# LPC 26:2

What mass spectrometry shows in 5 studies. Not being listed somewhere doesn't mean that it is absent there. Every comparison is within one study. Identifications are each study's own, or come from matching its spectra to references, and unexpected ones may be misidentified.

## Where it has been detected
  sciatic nerve (Mus musculus); 2 studies
  blood plasma (Mus musculus); 2 studies
  dorsal root ganglion (Mus musculus); 1 study
  liver (Mus musculus); 1 study
  lung (Mus musculus); 1 study